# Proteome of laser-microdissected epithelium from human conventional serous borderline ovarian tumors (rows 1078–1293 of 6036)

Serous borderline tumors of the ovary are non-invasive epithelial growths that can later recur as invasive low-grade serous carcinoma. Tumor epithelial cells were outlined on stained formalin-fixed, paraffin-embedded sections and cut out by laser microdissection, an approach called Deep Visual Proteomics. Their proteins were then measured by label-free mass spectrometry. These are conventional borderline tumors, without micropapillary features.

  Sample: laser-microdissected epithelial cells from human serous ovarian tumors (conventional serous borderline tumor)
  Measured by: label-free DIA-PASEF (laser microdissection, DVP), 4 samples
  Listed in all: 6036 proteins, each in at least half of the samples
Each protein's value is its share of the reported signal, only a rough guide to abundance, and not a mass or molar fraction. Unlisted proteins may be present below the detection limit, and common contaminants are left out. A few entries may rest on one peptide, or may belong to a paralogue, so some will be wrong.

  QPRT [Q15274]; 130 ppm
  DSTN [P60981]; 130 ppm
  DNPEP [Q9ULA0]; 130 ppm
  PDCD10 [Q9BUL8]; 130 ppm
  CPNE1 [Q99829]; 130 ppm
  TPD52L2 [O43399]; 130 ppm
  EDF1 [O60869]; 130 ppm
  HIBCH [Q6NVY1]; 130 ppm
  SPTBN2 [O15020]; 130 ppm
  LRBA [P50851]; 130 ppm
  NOP2 [P46087]; 130 ppm
  PPP1R21 [Q6ZMI0]; 130 ppm
  PREP [P48147]; 130 ppm
  BTF3L4 [Q96K17]; 130 ppm
  LY9 [Q9HBG7]; 120 ppm
  TANC1 [Q9C0D5]; 120 ppm
  NCOA5 [Q9HCD5]; 120 ppm
  NME2 [P22392]; 120 ppm
  TPP2 [P29144]; 120 ppm
  DPM3 [Q9P2X0]; 120 ppm
  NDUFS5 [O43920]; 120 ppm
  U2SURP [O15042]; 120 ppm
  PGAM5 [Q96HS1]; 120 ppm
  PTBP3 [O95758]; 120 ppm
  PSMD12 [O00232]; 120 ppm
  TARDBP [Q13148]; 120 ppm
  HLA-B [P01889]; 120 ppm
  ORM1 [P02763]; 120 ppm
  CORO1A [P31146]; 120 ppm
  PHF5A [Q7RTV0]; 120 ppm
  BAX [Q07812]; 120 ppm
  SEC31A [O94979]; 120 ppm
  PRDX4 [Q13162]; 120 ppm
  PSMD6 [Q15008]; 120 ppm
  CLTCL1 [P53675]; 120 ppm
  RPF2 [Q9H7B2]; 120 ppm
  WRNIP1 [Q96S55]; 120 ppm
  EPB41L1 [Q9H4G0]; 120 ppm
  RABL3 [Q5HYI8]; 120 ppm
  SELENOH [Q8IZQ5]; 120 ppm
  HSPA4 [P34932]; 120 ppm
  NDUFA4 [O00483]; 120 ppm
  ME2 [P23368]; 120 ppm
  NSF [P46459]; 120 ppm
  FGB [P02675]; 120 ppm
  WDR18 [Q9BV38]; 120 ppm
  EPS8L2 [Q9H6S3]; 120 ppm
  PGM3 [O95394]; 120 ppm
  NDUFA9 [Q16795]; 120 ppm
  GFPT1 [Q06210]; 120 ppm
  FARSA [Q9Y285]; 120 ppm
  MTPN [P58546]; 120 ppm
  PFN2 [P35080]; 120 ppm
  RBM4B [Q9BQ04]; 120 ppm
  WBP11 [Q9Y2W2]; 120 ppm
  KARS1 [Q15046]; 120 ppm
  IDH3B [O43837]; 120 ppm
  HSD17B4 [P51659]; 120 ppm
  DDX6 [P26196]; 120 ppm
  PTGR1 [Q14914]; 120 ppm
  EPS8L1 [Q8TE68]; 120 ppm
  GSPT1 [P15170]; 120 ppm
  IARS2 [Q9NSE4]; 120 ppm
  RBM22 [Q9NW64]; 120 ppm
  PSMA6 [P60900]; 120 ppm
  UQCRB [P14927]; 120 ppm
  MXRA7 [P84157]; 120 ppm
  TMX3 [Q96JJ7]; 120 ppm
  MAP3K3 [Q99759]; 120 ppm
  BZW1 [Q7L1Q6]; 120 ppm
  SDHB [P21912]; 120 ppm
  FMC1 [Q96HJ9]; 120 ppm
  EIF2S3 [P41091]; 120 ppm
  RPA1 [P27694]; 120 ppm
  TCOF1 [Q13428]; 120 ppm
  PDXK [O00764]; 120 ppm
  RAB25 [P57735]; 120 ppm
  NACA [E9PAV3]; 120 ppm
  MTCH1 [Q9NZJ7]; 120 ppm
  UPF1 [Q92900]; 120 ppm
  INTS7 [Q9NVH2]; 120 ppm
  DNM1L [O00429]; 120 ppm
  NAXE [Q8NCW5]; 120 ppm
  NUDCD1 [Q96RS6]; 120 ppm
  MYO1D [O94832]; 120 ppm
  SF3A3 [Q12874]; 120 ppm
  CISD2 [Q8N5K1]; 120 ppm
  SMARCA4 [P51532]; 120 ppm
  RPL36A [P83881]; 120 ppm
  RANGAP1 [P46060]; 120 ppm
  COPS4 [Q9BT78]; 120 ppm
  FOXK1 [P85037]; 120 ppm
  PSMD14 [O00487]; 120 ppm
  SELENBP1 [Q13228]; 120 ppm
  TXNDC12 [O95881]; 120 ppm
  ZFR [Q96KR1]; 120 ppm
  PDHB [P11177]; 120 ppm
  VAMP3 [Q15836]; 120 ppm
  NDUFB6 [O95139]; 120 ppm
  DDX27 [Q96GQ7]; 120 ppm
  UBE2V1 [Q13404]; 120 ppm
  CALU [O43852]; 120 ppm
  DYNLRB1 [Q9NP97]; 120 ppm
  ITGA6 [P23229]; 120 ppm
  UBL5 [Q9BZL1]; 120 ppm
  MYL9 [P24844]; 120 ppm
  DPY30 [Q9C005]; 120 ppm
  MYO1C [O00159]; 120 ppm
  RPL29 [P47914]; 110 ppm
  UBE2L3 [P68036]; 110 ppm
  MTREX [P42285]; 110 ppm
  SGPL1 [O95470]; 110 ppm
  SRSF10 [O75494]; 110 ppm
  DTYMK [P23919]; 110 ppm
  RMDN3 [Q96TC7]; 110 ppm
  TP53RK [Q96S44]; 110 ppm
  FHL2 [Q14192]; 110 ppm
  COMT [P21964]; 110 ppm
  SURF6 [O75683]; 110 ppm
  IGLC2/IGLC3 [P0DOY2]; 110 ppm
  SH3BGRL3 [Q9H299]; 110 ppm
  PSMD3 [O43242]; 110 ppm
  PPOX [P50336]; 110 ppm
  CLINT1 [Q14677]; 110 ppm
  THEM6 [Q8WUY1]; 110 ppm
  EBNA1BP2 [Q99848]; 110 ppm
  AP1G1 [O43747]; 110 ppm
  PES1 [O00541]; 110 ppm
  EHD1 [Q9H4M9]; 110 ppm
  AP1M2 [Q9Y6Q5]; 110 ppm
  MBOAT7 [Q96N66]; 110 ppm
  ACOT7 [O00154]; 110 ppm
  DDX46 [Q7L014]; 110 ppm
  VDAC3 [Q9Y277]; 110 ppm
  DHRS7 [Q9Y394]; 110 ppm
  GCN1 [Q92616]; 110 ppm
  ACOT9 [Q9Y305]; 110 ppm
  HMGCL [P35914]; 110 ppm
  SLC25A11 [Q02978]; 110 ppm
  HAGH [Q16775]; 110 ppm
  CBFB [Q13951]; 110 ppm
  RBM10 [P98175]; 110 ppm
  TMEM231 [Q9H6L2]; 110 ppm
  ITPR3 [Q14573]; 110 ppm
  GNA11 [P29992]; 110 ppm
  ILKAP [Q9H0C8]; 110 ppm
  HDGFL2 [Q7Z4V5]; 110 ppm
  SKP1 [P63208]; 110 ppm
  BRI3BP [Q8WY22]; 110 ppm
  DIABLO [Q9NR28]; 110 ppm
  ARL3 [P36405]; 110 ppm
  PPIF [P30405]; 110 ppm
  SSH3 [Q8TE77]; 110 ppm
  ADK [P55263]; 110 ppm
  ING5 [Q8WYH8]; 110 ppm
  IK [Q13123]; 110 ppm
  ERLIN1 [O75477]; 110 ppm
  TRIM25 [Q14258]; 110 ppm
  NECTIN2 [Q92692]; 110 ppm
  IGHA1 [P01876]; 110 ppm
  TP53BP1 [Q12888]; 110 ppm
  PPP1CA [P62136]; 110 ppm
  NPTN [Q9Y639]; 110 ppm
  EIF3I [Q13347]; 110 ppm
  RANBP1 [P43487]; 110 ppm
  MAPK3 [P27361]; 110 ppm
  DDB2 [Q92466]; 110 ppm
  CHD4 [Q14839]; 110 ppm
  GNAI3 [P08754]; 110 ppm
  SPR [P35270]; 110 ppm
  IMPA1 [P29218]; 110 ppm
  AP1B1 [Q10567]; 110 ppm
  PNPT1 [Q8TCS8]; 110 ppm
  GTPBP4 [Q9BZE4]; 110 ppm
  IAH1 [Q2TAA2]; 110 ppm
  AP2A1 [O95782]; 110 ppm
  PRKACA [P17612]; 110 ppm
  POLD1 [P28340]; 110 ppm
  RAB2A [P61019]; 100 ppm
  UFM1 [P61960]; 100 ppm
  MDN1 [Q9NU22]; 100 ppm
  TNRC18 [O15417]; 100 ppm
  ERO1A [Q96HE7]; 100 ppm
  PPME1 [Q9Y570]; 100 ppm
  ISOC2 [Q96AB3]; 100 ppm
  SUMO2 [P61956]; 100 ppm
  NDUFB10 [O96000]; 100 ppm
  HKDC1 [Q2TB90]; 100 ppm
  AP2B1 [P63010]; 100 ppm
  ATP5PF [P18859]; 100 ppm
  SORL1 [Q92673]; 100 ppm
  DNAJB1 [P25685]; 100 ppm
  MCCC2 [Q9HCC0]; 100 ppm
  PNN [Q9H307]; 100 ppm
  RAB1B [Q9H0U4]; 100 ppm
  NAT10 [Q9H0A0]; 100 ppm
  C11orf54 [Q9H0W9]; 100 ppm
  ZRANB2 [O95218]; 100 ppm
  LRRC75A [Q8NAA5]; 100 ppm
  FTSJ3 [Q8IY81]; 100 ppm
  HLA-DRB1 [P01911]; 100 ppm
  SUN1 [O94901]; 100 ppm
  LARS1 [Q9P2J5]; 100 ppm
  POLR2B [P30876]; 100 ppm
  ADSS2 [P30520]; 100 ppm
  PYCARD [Q9ULZ3]; 100 ppm
  SFN [P31947]; 100 ppm
  PAPSS1 [O43252]; 100 ppm
  SLC27A1 [Q6PCB7]; 100 ppm
  SLC25A13 [Q9UJS0]; 100 ppm
  SEPHS1 [P49903]; 100 ppm
  SAR1A [Q9NR31]; 100 ppm
  NUP214 [P35658]; 100 ppm
  ACY1 [Q03154]; 100 ppm
  NDUFA7 [O95182]; 100 ppm
  SLTM [Q9NWH9]; 100 ppm